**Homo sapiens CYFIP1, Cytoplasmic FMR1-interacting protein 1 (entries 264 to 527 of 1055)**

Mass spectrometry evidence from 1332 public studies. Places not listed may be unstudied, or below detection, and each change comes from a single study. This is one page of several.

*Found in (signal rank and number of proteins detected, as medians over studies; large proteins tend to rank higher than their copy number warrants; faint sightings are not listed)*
  testis	no. 1000 of 5700 (1 study)
  induced hepatocytes	no. 1000 of 5900 (1 study)
  cancer cell lines	no. 1100 of 6900 (2 studies, 510 to 1700)
  SKM-1 cells	no. 1000 of 6000 (1 study)
  CA1 region of hippocampus	no. 980 of 5300 (1 study)
  umbilical vein endothelial cells	no. 980 of 5400 (5 studies, 570 to 1200)
  pericytes	no. 1100 of 6500 (1 study)
  PNT1A cells	no. 980 of 5300 (1 study)
  tumor interstitial fluid	no. 640 of 2200 (1 study)
  HFFF-TERT fibroblasts (Homo sapiens with Vaccinia virus)	no. 1100 of 6900 (2 studies, 850 to 1400)
  HFFF-TERT fibroblasts	no. 1100 of 6900 (2 studies, 810 to 1400)
  monocytes (Homo sapiens with Zika virus)	no. 720 of 2800 (1 study)
  Caki-2 cells	no. 770 of 3300 (1 study)
  glioblastoma cells	no. 940 of 4800 (6 studies, 420 to 1200)
  iPSC-derived astrocytes	no. 1100 of 6800 (4 studies, 640 to 2000)
  prostate cancer cells	no. 1200 of 8400 (2 studies, 1100 to 1400)
  skin-derived mast cells	no. 870 of 4100 (1 study)
  mesenchymal stem cells	no. 950 of 4800 (4 studies, 520 to 1100)
  glioma stem cells	no. 1200 of 7000 (3 studies, 920 to 1400)
  HaCaT cells	no. 1000 of 5800 (5 studies, 660 to 1200)
  SK-HEP-1 cells	no. 830 of 3600 (1 study)
  A375 cells	no. 1100 of 5900 (14 studies, middle half 830 to 1500)
  bronchoalveolar lavage fluid	no. 940 of 4600 (1 study)
  metastatic pancreatic ductal adenocarcinoma tumor	no. 1200 of 7000 (1 study)
  KYSE-270 cells	no. 1300 of 8300 (1 study)
  HT-29 cells	no. 1200 of 7100 (6 studies, 850 to 2000)
  esophagus	no. 730 of 2800 (6 studies, 440 to 1100)
  KM12C cells	no. 1100 of 6800 (1 study)
  medial ganglionic eminence	no. 380 of 760 (1 study)
  KM12SM cells	no. 1100 of 6700 (1 study)
  ventricular zone	no. 710 of 2600 (1 study)
  colon mucosa	no. 800 of 3300 (3 studies, 710 to 970)
  ACHN cells	no. 820 of 3400 (1 study)
  IGROV1 cells	no. 1000 of 5200 (1 study)
  medulloblastoma	no. 1200 of 7700 (2 studies, 1000 to 1400)
  pancreatic ductal adenocarcinoma xenograft (Homo sapiens with Mus musculus)	no. 740 of 2800 (1 study)
  lung endothelial cells	no. 1300 of 8500 (1 study)
  SD-1 cells	no. 1100 of 5700 (1 study)
  kidney endothelial cells	no. 1300 of 8500 (1 study)
  U251 cells	no. 1000 of 5400 (3 studies, 910 to 1100)
  iPSC-derived cardioids	no. 960 of 4600 (1 study)
  Panc-1 cells	no. 1100 of 5900 (7 studies, 670 to 1500)
  bone marrow mesenchymal stromal cells	no. 990 of 4800 (2 studies, 800 to 1200)
  Kasumi-1 cells	no. 960 of 4500 (3 studies, 860 to 1100)
  HFF-1 cells	no. 980 of 4700 (4 studies, 680 to 1300)
  cardiac endothelial cells	no. 1300 of 8400 (1 study)
  DKFZ-BT40 cells	no. 1100 of 5600 (1 study)
  OCI-AML5 cells	no. 1100 of 5900 (1 study)
  MCF7-TR cells	no. 810 of 3100 (1 study)
  ES-2 cells	no. 1000 of 4800 (1 study)
  PEO1 cells	no. 1200 of 6300 (1 study)
  colon	no. 960 of 4300 (9 studies, middle half 590 to 1200)
  OVCAR-8 cells	no. 1100 of 6000 (3 studies, 1000 to 1400)
  brain endothelial cells	no. 1300 of 8500 (1 study)
  SW48 cells	no. 850 of 3400 (1 study)
  myoblasts	no. 750 of 2700 (2 studies, 610 to 900)
  HK-2 cells	no. 990 of 4600 (2 studies, 910 to 1100)
  A549-ACE2 cells (Homo sapiens with Severe acute respiratory syndrome-related coronavirus)	no. 1100 of 5700 (1 study)
  fibroblasts	no. 1100 of 5700 (6 studies, 800 to 1800)
  Huh7 cells (Homo sapiens with SARS coronavirus)	no. 1200 of 6500 (1 study)
  Calu-3 cells (Homo sapiens with Severe acute respiratory syndrome coronavirus 2)	no. 1300 of 7400 (4 studies, 630 to 1900)
  skin fibroblasts	no. 940 of 4100 (9 studies, middle half 400 to 1200)
  pancreas	no. 880 of 3600 (6 studies, 720 to 1400)
  intestinal organoid monolayers (Homo sapiens with microbial community)	no. 1200 of 6300 (1 study)
  DKFZ-BT66 cells	no. 1100 of 5700 (1 study)
  HLE-B3 cells	no. 1000 of 4600 (1 study)
  temporal artery	no. 960 of 4200 (1 study)
  JHOC-5 cells	no. 1200 of 6900 (2 studies, 1200 to 1300)
  endothelial colony forming cells	no. 1400 of 8300 (1 study)
  fibroblasts (Homo sapiens with Murine respirovirus)	no. 1300 of 7300 (1 study)
  frontal cortex	no. 930 of 3900 (4 studies, 470 to 1300)
  monocyte-derived mature dendritic cells (Homo sapiens with Human alphaherpesvirus 2)	no. 930 of 3900 (1 study)
  NCI-H660 cells	no. 1500 of 9500 (1 study)
  myoblasts (Homo sapiens with Zika virus)	no. 860 of 3300 (1 study)
  RKO cells	no. 1100 of 5200 (9 studies, middle half 800 to 1200)
  liver endothelial cells	no. 1400 of 8400 (1 study)
  skeletal muscle myotubes	no. 880 of 3400 (2 studies, 340 to 1400)
  MDA-MB-231-LM2 cells	no. 1100 of 5600 (1 study)
  OVCAR-3 cells	no. 1400 of 8700 (2 studies, 1200 to 1600)
  MDA-MB-231 cells	no. 1000 of 4600 (34 studies, middle half 680 to 1400)
  THP-1 cells	no. 1100 of 4800 (17 studies, middle half 740 to 1700)
  induced pluripotent stem cells	no. 1300 of 7300 (18 studies, middle half 1100 to 1700)
  HFF cells infected with parasites (Toxoplasma gondii with Homo sapiens)	no. 960 of 4000 (1 study)
  BT-549 cells	no. 1200 of 5900 (4 studies, 680 to 2700)
  SCC61 cells	no. 880 of 3300 (1 study)
  subcutaneous adipose tissue	no. 960 of 3900 (3 studies, 940 to 2000)
  hCMEC/D3 cells	no. 1100 of 5500 (2 studies, 610 to 1700)
  ileum	no. 910 of 3500 (1 study)
  skin tumor	no. 1200 of 6500 (1 study)
  SK-MEL-28 cells	no. 1300 of 7000 (2 studies, 1200 to 1300)
  A549 cells	no. 1200 of 6400 (25 studies, middle half 830 to 1600)
  placental villi (Homo sapiens with Zika virus)	no. 870 of 3200 (1 study)
  mature monocyte-derived dendritic cells (Homo sapiens with human herpesvirus 2)	no. 950 of 3800 (1 study)
  embryoid bodies	no. 1300 of 7200 (1 study)
  lung airway cells	no. 590 of 1500 (1 study)
  JSQ-3 cells	no. 880 of 3300 (1 study)
  blood outgrowth endothelial cells	no. 1400 of 8300 (1 study)
  coronary artery endothelial cells	no. 970 of 3900 (4 studies, 440 to 2900)
  H9 embryonic stem cells	no. 1000 of 4600 (1 study)
  limbal epithelial stem cells	no. 1000 of 4100 (1 study)
  SNU-387 cells	no. 1200 of 6300 (2 studies, 960 to 1500)
  PLB-985 cells	no. 1200 of 5900 (1 study)
  triple-negative breast cancer cells	no. 740 of 2300 (1 study)
  MOLM-13 cells	no. 1100 of 4800 (4 studies, 980 to 2500)
  3D bone model	no. 900 of 3300 (1 study)
  DAOY cells	no. 1200 of 5900 (2 studies, 840 to 1600)
  cultured cancer cells	no. 1400 of 8300 (1 study)
  valve interstitial cells	no. 1400 of 7600 (1 study)
  skin	no. 920 of 3400 (10 studies, middle half 750 to 1100)
  patient-derived glioblastoma cells	no. 1000 of 4100 (1 study)
  AGS cells	no. 1100 of 5300 (3 studies, 620 to 1300)
  HPAF-II cells	no. 820 of 2700 (3 studies, 550 to 1000)
  22Rv1 cells	no. 1100 of 5000 (8 studies, middle half 970 to 1400)
  SW480 cells	no. 1300 of 6900 (7 studies, 1100 to 3200)
  PC-3 and PC-3M cells	no. 810 of 2600 (1 study)
  trophectoderm stem cells	no. 870 of 3000 (1 study)
  NT2-D1 cells	no. 1100 of 4800 (1 study)
  NCI-H23 cells	no. 1200 of 5400 (2 studies, 1100 to 1300)
  placental villi	no. 900 of 3200 (1 study)
  1321N1 cells	no. 1700 of 11000 (1 study)
  dermal fibroblasts	no. 1200 of 5300 (10 studies, middle half 840 to 1400)
  HCT116 cells	no. 1200 of 5400 (30 studies, middle half 960 to 1500)
  neural progenitor cells	no. 1200 of 5700 (5 studies, 500 to 3600)
  HT-1080 cells	no. 1100 of 5000 (5 studies, 610 to 1700)
  HMC3 cells	no. 1400 of 8200 (1 study)
  myospheres	no. 800 of 2500 (1 study)
  Huh1 cells	no. 1200 of 5900 (2 studies, 470 to 2000)
  meningioma	no. 640 of 1600 (2 studies, 440 to 850)
  trophectoderm-like cells	no. 1500 of 8600 (1 study)
  LN-229 cells	no. 710 of 2000 (2 studies, 650 to 780)
  colorectal tumor	no. 1000 of 4000 (5 studies, 790 to 2000)
  medulloblastoma tumor	no. 1500 of 8300 (1 study)
  paraganglioma	no. 950 of 3500 (1 study)
  iPSC-derived retinal pigment epithelium	no. 1400 of 7600 (1 study)
  SEM cells	no. 1500 of 8100 (1 study)
  H441 cells	no. 1400 of 7600 (3 studies, 900 to 2000)
  white matter	no. 910 of 3100 (4 studies, 620 to 2000)
  breast lobules	no. 490 of 900 (1 study)
  MCF-7 cells	no. 1100 of 4600 (30 studies, middle half 900 to 1400)
  stem cell-derived cerebral organoids	no. 1200 of 5600 (1 study)
  HBEC3-KT cells	no. 1100 of 4600 (1 study)
  HBLAK cells	no. 810 of 2400 (1 study)
  neural stem cell spheroids	no. 840 of 2600 (1 study)
  fibroblasts (Homo sapiens with human cytomegalovirus)	no. 1300 of 6600 (1 study)
  perirhinal cortex	no. 1200 of 4900 (1 study)
  gastric tumor stroma	no. 650 of 1500 (1 study)
  peripheral blood leukocytes	no. 1100 of 4100 (1 study)
  monocyte-derived mature dendritic cells	no. 1000 of 3900 (1 study)
  exocrine pancreas	no. 1300 of 5800 (2 studies, 980 to 1600)
  RPE1 cells	no. 920 of 3000 (5 studies, 570 to 1600)
  liver metastasis	no. 1400 of 7000 (1 study)
  HFFF-TERT fibroblasts (Homo sapiens with human cytomegalovirus)	no. 1300 of 5800 (1 study)
  CD34+ bone marrow cells	no. 1100 of 4100 (1 study)
  trigeminal ganglion	no. 800 of 2300 (1 study)
  carotid atherosclerotic plaque	no. 920 of 3000 (2 studies, 620 to 1200)
  podocytes	no. 860 of 2700 (2 studies, 760 to 970)
  entorhinal cortex	no. 1200 of 4800 (1 study)
  SCaBER cells	no. 1200 of 5400 (1 study)
  pancreatic tumor epithelium	no. 950 of 3200 (1 study)
  jejunal enteroids	no. 1400 of 6700 (1 study)
  Caco-2 cells (Homo sapiens with Severe acute respiratory syndrome coronavirus 2)	no. 1200 of 5100 (4 studies, 780 to 1500)
  colon submucosa/wall	no. 930 of 3000 (1 study)
  SW620 cells	no. 1400 of 6700 (4 studies, 1100 to 1800)
  lung	no. 970 of 3200 (8 studies, middle half 930 to 1300)
  mature monocyte-derived dendritic cells	no. 1100 of 3800 (1 study)
  UT-7 cells	no. 1300 of 5900 (1 study)
  embryonic stem cells	no. 1500 of 7100 (6 studies, 960 to 3500)
  MFM223 and MDA-MB-231 cells	no. 1500 of 6900 (1 study)
  PL45 cells	no. 870 of 2500 (1 study)
  RCC4 cells	no. 1400 of 6300 (1 study)
  Caco-2 cells	no. 1200 of 4900 (6 studies, 780 to 1900)
  1BR3-hTERT cells	no. 1500 of 7400 (1 study)
  metastatic tumor	no. 800 of 2100 (1 study)
  KGN cells	no. 1100 of 4100 (3 studies, 680 to 1200)
  BT40 cells	no. 1200 of 4600 (1 study)
  MCF10A cells	no. 1300 of 5600 (9 studies, middle half 850 to 1400)
  saliva	no. 610 of 1200 (1 study)
  AC16 cells	no. 1400 of 6500 (2 studies, 1400 to 1500)
  RPTEC/TERT1 cells	no. 1000 of 3300 (2 studies)
  HEK293T cells	no. 1300 of 5500 (42 studies, middle half 1000 to 1900)
  1411H cells	no. 810 of 2100 (1 study)
  MO3.13 cells	no. 1000 of 3200 (1 study)
  HAP1 cells	no. 1500 of 7000 (11 studies, middle half 1300 to 1600)
  DLD-1 cells	no. 1100 of 3800 (9 studies, middle half 1000 to 1500)
  brainstem organoids	no. 980 of 3000 (1 study)
  EGI-1 cells	no. 1400 of 5800 (1 study)
  pancreatic islets	no. 1200 of 4700 (3 studies, 530 to 1400)
  A549-ACE2 cells (Homo sapiens with Severe acute respiratory syndrome coronavirus 2)	no. 1400 of 5700 (3 studies, 1100 to 2000)
  SNU-423 cells	no. 1500 of 6600 (1 study)
  prostate cancer organoids	no. 1500 of 7100 (1 study)
  mature monocyte-derived dendritic cells (Homo sapiens with human herpesvirus 1)	no. 1100 of 3800 (1 study)
  iPSC-derived neuronal cells	no. 1600 of 7600 (1 study)
  SW480 and SW620 cells	no. 1100 of 3700 (1 study)
  inner annulus fibrosus	no. 570 of 970 (1 study)
  MCF7 and T47D cells	no. 1600 of 7400 (1 study)
  A549-ACE2 cells	no. 1400 of 5700 (3 studies, 1100 to 2100)
  monocyte-derived mature dendritic cells (Homo sapiens with Human alphaherpesvirus 1)	no. 1100 of 3900 (1 study)
  HEL cells	no. 1400 of 5500 (1 study)
  prostate	no. 1300 of 4700 (2 studies, 1100 to 1400)
  urothelial cells (Homo sapiens with BK polyomavirus)	no. 1600 of 7500 (1 study)
  granulosa cells	no. 1200 of 4000 (4 studies, 1000 to 1600)
  BEAS-2B cells	no. 1300 of 5100 (2 studies, 920 to 1700)
  HEK293 cells	no. 1400 of 6000 (45 studies, middle half 1000 to 1700)
  K562 cells	no. 1500 of 6200 (20 studies, middle half 1100 to 2200)
  SGBS preadipocytes	no. 950 of 2600 (1 study)
  NIH:OVCAR-3 cells	no. 1300 of 4900 (1 study)
  OCI-AML2 cells	no. 1400 of 5200 (2 studies, 1200 to 1500)
  Flp-In T-REx 293 cells	no. 1700 of 8300 (1 study)
  Merkel cell carcinoma xenograft tumor (Homo sapiens with Mus musculus)	no. 1900 of 11000 (1 study)
  epidermis of skin equivalent	no. 1100 of 3700 (1 study)
  urothelial cells	no. 1600 of 7500 (1 study)
  intervertebral disc (Homo sapiens with Mycobacterium tuberculosis)	no. 700 of 1400 (1 study)
  MelJuSo cells	no. 1300 of 5000 (2 studies, 820 to 1800)
  U937 cells	no. 1400 of 5800 (5 studies, 1200 to 1700)
  HepG2 cells	no. 1400 of 5800 (21 studies, middle half 1200 to 2300)
  neuroepithelial stem cells	no. 1100 of 3200 (1 study)
  143B cells	no. 1300 of 4500 (1 study)
  low-grade serous ovarian carcinoma cell lines	no. 1400 of 5500 (1 study)
  NCI-H1650 cells	no. 1100 of 3300 (1 study)
  pancreatic tumor stroma	no. 830 of 1900 (1 study)
  HFF-1 cells (Homo sapiens with Monkeypox virus)	no. 1000 of 3000 (1 study)
  NCI-H2030 cells	no. 1400 of 5600 (2 studies, 990 to 1900)
  thrombus	no. 800 of 1800 (2 studies, 650 to 950)
  CHLA-266 cells	no. 1000 of 2700 (1 study)
  KG-1 cells	no. 1500 of 6000 (1 study)
  AML blasts	no. 1500 of 5800 (2 studies, 1200 to 1700)
  HFFF-TERT fibroblasts (Homo sapiens with Human betaherpesvirus 5)	no. 1600 of 7000 (2 studies, 1200 to 2000)
  luminal progenitor cells	no. 1500 of 5800 (1 study)
  T cells	no. 1300 of 4800 (4 studies, 980 to 2300)
  pancreatic duct-like organoids	no. 1400 of 5200 (2 studies, 1300 to 1500)
  T-REx-293 cells	no. 1600 of 7100 (2 studies, 960 to 2300)
  olfactory neuroepithelial cells	no. 1000 of 2900 (1 study)
  K029A cells	no. 1600 of 6600 (1 study)
  LNCaP cells	no. 1500 of 6000 (7 studies, 850 to 2700)
  NALM-6 cells	no. 1800 of 8100 (1 study)
  pheochromocytoma cells	no. 1200 of 3600 (1 study)
  NCI-H929 cells	no. 1800 of 8500 (1 study)
  Huh7 cells	no. 1700 of 7400 (9 studies, middle half 1500 to 2100)
  Hs 766T cells	no. 1000 of 2700 (1 study)
  OCI-AML3 cells	no. 1300 of 4300 (3 studies, 1000 to 1800)
  SIG-M5 cells	no. 1500 of 5800 (1 study)
  2102Ep cells	no. 1100 of 3200 (1 study)
  jejunal mucosa	no. 1600 of 6400 (1 study)
  neuroblastoma cells	no. 1200 of 3800 (1 study)
  DU145 cells	no. 1600 of 6200 (2 studies, 940 to 2200)
  CD34+ hematopoietic stem/progenitor cells	no. 1600 of 7000 (1 study)
  infrarenal aorta	no. 960 of 2300 (1 study)
  carotid artery	no. 920 of 2200 (1 study)
  olfactory mucosa	no. 1100 of 3300 (1 study)
  SQ20B cells	no. 1100 of 3200 (1 study)
  UMRC-2 cells	no. 980 of 2400 (1 study)
  Calu-3 cells	no. 1700 of 7400 (2 studies, 1300 to 2200)
  QBI-293 cells	no. 1700 of 7000 (1 study)
  ovary	no. 1200 of 3600 (2 studies, 1200 to 1300)
  visceral adipose tissue	no. 960 of 2300 (1 study)
  cardiac microtissue	no. 1200 of 3300 (1 study)
  OVSAHO cells	no. 1400 of 5000 (1 study)
  sperm	no. 1200 of 3300 (6 studies, 700 to 1900)
  SK-BR-3 cells	no. 1500 of 5600 (3 studies, 960 to 3100)
  IMR-90 cells	no. 1700 of 7500 (1 study)
  blood	no. 1200 of 3400 (1 study)
  NCI-H1975 cells	no. 1500 of 5500 (2 studies, 830 to 2200)
  pericytes (Homo sapiens with Human immunodeficiency virus 1 with Severe acute respiratory syndrome coronavirus 2)	no. 1600 of 6500 (1 study)
  SUM159PT cells	no. 1500 of 5600 (5 studies, 610 to 1800)